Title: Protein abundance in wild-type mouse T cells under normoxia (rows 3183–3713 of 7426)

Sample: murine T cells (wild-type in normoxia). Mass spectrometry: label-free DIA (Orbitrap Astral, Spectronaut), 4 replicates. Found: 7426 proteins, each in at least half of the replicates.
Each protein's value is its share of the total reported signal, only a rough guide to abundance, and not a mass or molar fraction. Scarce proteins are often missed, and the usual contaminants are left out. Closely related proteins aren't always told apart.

Ogfod1: 30 ppm; Tut4: 30 ppm; Rngtt: 30 ppm; Coa3: 30 ppm; Snrnp27: 30 ppm; Thoc5: 30 ppm; Selenoh: 30 ppm; Lemd3: 30 ppm; Ccdc43: 30 ppm; Ppp1r9b: 30 ppm; Topbp1: 30 ppm; Atp2b1: 30 ppm; Brd2: 30 ppm; Clptm1: 30 ppm; Mrps26: 30 ppm; Ikzf3: 30 ppm; Bub1b: 30 ppm; Nfatc2ip: 30 ppm; Itk: 30 ppm; Nsd1: 30 ppm; Max: 30 ppm; Nit1: 30 ppm; Anapc7: 30 ppm; Acy1: 30 ppm; Marcksl1: 30 ppm; Chtf18: 30 ppm.
Tacc1: 30 ppm; Nmes1: 30 ppm; Golt1b: 30 ppm; Rhof: 30 ppm; Mrps7: 30 ppm; Foxp1: 30 ppm; Naa20: 30 ppm; Hip1: 30 ppm; Actr10: 30 ppm; Ppil3: 30 ppm; Riok1: 30 ppm; Trrap: 30 ppm; Polr1a: 30 ppm; Actr1b: 30 ppm; Ccnh: 30 ppm; Manba: 30 ppm; Rbm7: 30 ppm; Med14: 30 ppm; Eif2ak2: 30 ppm; Arhgap27: 30 ppm; Hccs: 30 ppm; Znf280d: 30 ppm; Phip: 30 ppm; Otud5: 30 ppm; Ubac2: 30 ppm; Rb1: 30 ppm.
Kntc1: 30 ppm; Bles03: 29 ppm; Bnip2: 29 ppm; Coa6: 29 ppm; Yme1l1: 29 ppm; Gspt2: 29 ppm; Trmt1: 29 ppm; Qrich1: 29 ppm; Ascc2: 29 ppm; Ylpm1: 29 ppm; Pik3c2a: 29 ppm; Rsrc2: 29 ppm; Reep4: 29 ppm; Epsti1: 29 ppm; Thoc7: 29 ppm; Ndc1: 29 ppm; Git1: 29 ppm; Ints4: 29 ppm; Pea15: 29 ppm; Ints5: 29 ppm; Ddx50: 29 ppm; Fads1: 29 ppm; Sephs2: 29 ppm; Trappc12: 29 ppm; Tipin: 29 ppm; Rab3gap1: 29 ppm.
Ndufa13: 29 ppm; Gaa: 29 ppm; Mmgt1: 29 ppm; Ints14: 29 ppm; Scrib: 29 ppm; Ftsj1: 29 ppm; Clpx: 29 ppm; Wdr44: 29 ppm; Bacc1: 29 ppm; Pdcl: 29 ppm; Nacc1: 29 ppm; Golga5: 29 ppm; Arih2: 29 ppm; Pole3: 29 ppm; Ksr1: 29 ppm; Cops7b: 29 ppm; Plcg2: 29 ppm; Hltf: 29 ppm; Ndufa4: 29 ppm; Exoc1: 29 ppm; Tmx4: 29 ppm; Cnot6l: 29 ppm; Ptrhd1: 29 ppm; Cog4: 29 ppm; Rab9a: 29 ppm; Nqo2: 29 ppm.
Terf2: 29 ppm; Ptgr1: 29 ppm; Kgd4: 29 ppm; Cdk12: 29 ppm; Adissp: 29 ppm; Mad1l1: 29 ppm; Vrk2: 28 ppm; Tut1: 28 ppm; Pals2: 28 ppm; Rab3gap2: 28 ppm; Ltv1: 28 ppm; Mtpap: 28 ppm; Mrpl27: 28 ppm; Ube2h: 28 ppm; Ints7: 28 ppm; Rabgap1: 28 ppm; Mark3: 28 ppm; Clybl: 28 ppm; Nipsnap3b: 28 ppm; Mrpl17: 28 ppm; Pelo: 28 ppm; Psme4: 28 ppm; Epb41l3: 28 ppm; Gbp5: 28 ppm; Rbck1: 28 ppm; Ufsp2: 28 ppm.
Tgm2: 28 ppm; Dip2b: 28 ppm; Guk1: 28 ppm; Ehmt2: 28 ppm; Acap2: 28 ppm; Eif1a: 28 ppm; Sfswap: 28 ppm; Gosr2: 28 ppm; Anapc4: 28 ppm; Bcas3: 28 ppm; Elovl1: 28 ppm; Cyba: 28 ppm; Ints8: 28 ppm; Kti12: 28 ppm; Tmem11: 28 ppm; Bcl2l1: 28 ppm; Mia3: 28 ppm; Mrpl39: 28 ppm; Grap: 28 ppm; Tollip: 28 ppm; Med23: 28 ppm; Suds3: 28 ppm; Zfand2b: 28 ppm; Saal1: 28 ppm; Hdac2: 28 ppm; Med15: 28 ppm.
Toe1: 28 ppm; Stk38: 28 ppm; H2bc18: 28 ppm; Mrps18b: 28 ppm; Limd1: 28 ppm; Rnf20: 28 ppm; Traf3ip3: 28 ppm; Ints6: 28 ppm; Mrpl20: 28 ppm; Abr: 28 ppm; Pogz: 28 ppm; Mrps2: 28 ppm; Nop53: 28 ppm; Fsaf1: 28 ppm; Ccnk: 28 ppm; Stx8: 28 ppm; Usp25: 28 ppm; Usp8: 28 ppm; Vps4a: 28 ppm; Rbm19: 28 ppm; Stx5: 28 ppm; Mvb12a: 28 ppm; Nufip2: 28 ppm; Ergic3: 28 ppm; Zng1: 28 ppm; Surf4: 28 ppm.
Tecpr1: 27 ppm; Scpep1: 27 ppm; Baz2a: 27 ppm; Nudt4: 27 ppm; Gadd45gip1: 27 ppm; Tbrg4: 27 ppm; Gfm2: 27 ppm; Cdk13: 27 ppm; Rabggtb: 27 ppm; Abcd3: 27 ppm; Setd1a: 27 ppm; Tmem263: 27 ppm; Ndufb6: 27 ppm; Mrpl43: 27 ppm; Pdlim5: 27 ppm; Kif3a: 27 ppm; Jakmip1: 27 ppm; Kin: 27 ppm; Kif7: 27 ppm; Hdac3: 27 ppm; Tbx21: 27 ppm; Scyl2: 27 ppm; Paip1: 27 ppm; Eif4enif1: 27 ppm; Rassf5: 27 ppm; Pmf1: 27 ppm.
Ube2q1: 27 ppm; Ndufb7: 27 ppm; Chd1l: 27 ppm; Ifrd2: 27 ppm; Ube2s: 27 ppm; Setd7: 27 ppm; Gins3: 27 ppm; Q9CWU4 (UPF0690 protein C1orf52 homolog): 27 ppm; Znf142: 27 ppm; Gba1: 27 ppm; Dennd2d: 27 ppm; Rpp40: 27 ppm; Rpp25l: 27 ppm; Anapc2: 27 ppm; Patl1: 27 ppm; Ncdn: 27 ppm; Strip1: 27 ppm; Mrpl57: 27 ppm; Retreg1: 27 ppm; Polr2j: 27 ppm; Naa40: 27 ppm; Nceh1: 27 ppm; Srgap2: 27 ppm; Atg5: 27 ppm; Elp4: 27 ppm; Knstrn: 27 ppm.
Ubfd1: 27 ppm; Dbt: 27 ppm; Rp2: 27 ppm; Rpf1: 27 ppm; Tp53bp1: 27 ppm; Rasa2: 27 ppm; Rpe: 27 ppm; Trmt6: 27 ppm; Pnisr: 27 ppm; Prmt7: 27 ppm; Syap1: 26 ppm; Gnpat: 26 ppm; Mrps18a: 26 ppm; Plcl2: 26 ppm; Wac: 26 ppm; Med1: 26 ppm; Gatd1: 26 ppm; Ccdc86: 26 ppm; Ei24: 26 ppm; Uimc1: 26 ppm; Abt1: 26 ppm; Ddx55: 26 ppm; Agk: 26 ppm; Ndufs8: 26 ppm; Mtf2: 26 ppm; Ppp4r3b: 26 ppm.
Serpinb1a: 26 ppm; Ttc5: 26 ppm; Gid8: 26 ppm; Akna: 26 ppm; Oxa1l: 26 ppm; Prkab1: 26 ppm; Cst7: 26 ppm; Icos: 26 ppm; Cnot11: 26 ppm; Ldah: 26 ppm; Inpp5k: 26 ppm; Man2c1: 26 ppm; Sdcbp: 26 ppm; Fxn: 26 ppm; Ubqln4: 26 ppm; Flot2: 26 ppm; Haus1: 26 ppm; Reps1: 26 ppm; Mnat1: 26 ppm; Rbm34: 26 ppm; Irf2bpl: 26 ppm; Znf598: 26 ppm; Ttf2: 26 ppm; Casp6: 26 ppm; Dctn4: 26 ppm; Vps50: 26 ppm.
Rabac1: 26 ppm; Vps39: 26 ppm; Fdx1: 26 ppm; Emc3: 26 ppm; Leng8: 26 ppm; Ttc38: 26 ppm; Ube2q2: 26 ppm; Txk: 26 ppm; Grsf1: 26 ppm; Phf10: 26 ppm; Mms22l: 26 ppm; Sema4a: 26 ppm; Atf7ip: 26 ppm; Kdm5c: 26 ppm; Ddx49: 26 ppm; Gins2: 26 ppm; Vps33b: 26 ppm; Cds2: 26 ppm; Gtf2h5: 26 ppm; Fgfr1op2: 26 ppm; Parg: 26 ppm; Dipk2a: 26 ppm; Ints12: 26 ppm; Pik3r4: 26 ppm; Pgghg: 26 ppm; Emc4: 26 ppm.
Nsmce3: 26 ppm; Tbcel: 26 ppm; Unc119: 26 ppm; Trappc5: 26 ppm; Ifngr1: 26 ppm; Ndufaf1: 26 ppm; Rida: 26 ppm; Acss2: 26 ppm; Rigi: 26 ppm; Slc7a1: 26 ppm; Ikbkg: 26 ppm; Rbmx2: 25 ppm; Dhodh: 25 ppm; Man1a1: 25 ppm; Taco1: 25 ppm; Ncor1: 25 ppm; Hacl1: 25 ppm; Mrpl53: 25 ppm; Limk2: 25 ppm; Eef1akmt1: 25 ppm; Trappc11: 25 ppm; Uba7: 25 ppm; Cxxc1: 25 ppm; Cog5: 25 ppm; Klc3: 25 ppm; Rmdn1: 25 ppm.
Uck1: 25 ppm; Exoc3: 25 ppm; Cd82: 25 ppm; Nckap1: 25 ppm; Irag2: 25 ppm; Otud6b: 25 ppm; Ptpn23: 25 ppm; Nab2: 25 ppm; Phc3: 25 ppm; Map2k3: 25 ppm; Nemp1: 25 ppm; Scamp1: 25 ppm; Dph5: 25 ppm; Usp48: 25 ppm; Ncor2: 25 ppm; Rad9a: 25 ppm; Nfs1: 25 ppm; Qtrt1: 25 ppm; Bud13: 25 ppm; Kifbp: 25 ppm; Ehmt1: 25 ppm; Arsb: 25 ppm; Tomm6: 25 ppm; Cnot4: 25 ppm; Sqle: 25 ppm; Slc7a6os: 25 ppm.
Cep57: 25 ppm; Junb: 25 ppm; Pcif1: 25 ppm; Atad5: 25 ppm; Echdc1: 25 ppm; Vps45: 25 ppm; Fosl2: 25 ppm; Map1lc3b: 25 ppm; Maea: 25 ppm; Ndufa12: 25 ppm; Cd44: 25 ppm; Rfx1: 25 ppm; Osbpl2: 25 ppm; Aagab: 25 ppm; Ppil2: 25 ppm; Nsun5: 25 ppm; Gys1: 25 ppm; Adam10: 25 ppm; Brox: 25 ppm; Fam111a: 25 ppm; Mrpl19: 25 ppm; Tmem254: 25 ppm; Tle3: 25 ppm; Coq9: 25 ppm; Napsa: 25 ppm; Haus3: 25 ppm.
Clec2d: 25 ppm; Hsd17b7: 25 ppm; Nosip: 25 ppm; Tamm41: 25 ppm; Braf: 25 ppm; Jaml: 25 ppm; Fastkd5: 24 ppm; Sit1: 24 ppm; Galnt2: 24 ppm; Cdca5: 24 ppm; Slu7: 24 ppm; Rala: 24 ppm; Ttc4: 24 ppm; Dnaaf5: 24 ppm; Ubxn4: 24 ppm; Stat2: 24 ppm; Hagh: 24 ppm; Bmp2k: 24 ppm; Mtx2: 24 ppm; Tbc1d9b: 24 ppm; Hgh1: 24 ppm; Trafd1: 24 ppm; Stam: 24 ppm; Cnot8: 24 ppm; Tdrd3: 24 ppm; Bud23: 24 ppm.
Ppm1b: 24 ppm; Gtf3c4: 24 ppm; Zcchc9: 24 ppm; Ntmt1: 24 ppm; Snip1: 24 ppm; Cdca2: 24 ppm; Sirt2: 24 ppm; Pla2g15: 24 ppm; Exoc7: 24 ppm; Mrps11: 24 ppm; Ccdc137: 24 ppm; Sun1: 24 ppm; Aven: 24 ppm; Rhot2: 24 ppm; Acp6: 24 ppm; Tmem87a: 24 ppm; Hectd3: 24 ppm; Ikbkb: 24 ppm; Arid1b: 24 ppm; Ndc80: 24 ppm; Fundc2: 24 ppm; Cd84: 24 ppm; Spg21: 24 ppm; Ndufb3: 24 ppm; Akr7a2: 24 ppm; Pttg1ip: 24 ppm.
Tex264: 24 ppm; Coq6: 24 ppm; Nabp2: 24 ppm; Hdhd5: 24 ppm; Mrpl55: 24 ppm; Stard4: 24 ppm; Agfg2: 24 ppm; Dhps: 24 ppm; Cr1l: 24 ppm; Golga2: 24 ppm; Eya3: 24 ppm; Smc6: 24 ppm; Ddb2: 24 ppm; Dnajc24: 24 ppm; Ccdc97: 24 ppm; Galt: 24 ppm; Stam2: 24 ppm; Ctla4: 24 ppm; Retreg3: 24 ppm; Ell: 24 ppm; Htt: 24 ppm; Recql: 24 ppm; Dennd10: 24 ppm; Ibtk: 24 ppm; Commd4: 24 ppm; Abhd12: 24 ppm.
Frmd8: 24 ppm; Dynlt1: 24 ppm; Sepsecs: 24 ppm; Spc25: 24 ppm; Cryz: 24 ppm; Khnyn: 24 ppm; Trmt1l: 24 ppm; Hic2: 24 ppm; Brd9: 24 ppm; Dpm3: 24 ppm; Dlgap4: 24 ppm; Kif23: 24 ppm; Lbh: 23 ppm; Erlin2: 23 ppm; Pcm1: 23 ppm; Ndufa7: 23 ppm; Ppfia3: 23 ppm; Top3b: 23 ppm; Pdhx: 23 ppm; Dhx58: 23 ppm; Cog7: 23 ppm; Tle4: 23 ppm; Fto: 23 ppm; Cd2ap: 23 ppm; Abcd1: 23 ppm; Tigar: 23 ppm.
Lmf2: 23 ppm; Relch: 23 ppm; Mars2: 23 ppm; Chchd6: 23 ppm; H2-Ab1: 23 ppm; Pip4k2b: 23 ppm; Exoc6: 23 ppm; Klc2: 23 ppm; Champ1: 23 ppm; Exoc5: 23 ppm; DSCC1: 23 ppm; Gipc1: 23 ppm; Daxx: 23 ppm; Amfr: 23 ppm; Rps6kb1: 23 ppm; Gpatch11: 23 ppm; Pms2: 23 ppm; Inpp1: 23 ppm; Mrps31: 23 ppm; Sirt6: 23 ppm; Zfpm1: 23 ppm; Snapin: 23 ppm; Sde2: 23 ppm; Naa30: 23 ppm; Arfgef2: 23 ppm; Hikeshi: 23 ppm.
Prorsd1: 23 ppm; Os9: 23 ppm; Myo6: 23 ppm; Tbpl1: 23 ppm; Itgav: 23 ppm; Pcf11: 23 ppm; Neu1: 23 ppm; Znf148: 23 ppm; Fhod1: 23 ppm; Myo1c: 23 ppm; Ets1: 23 ppm.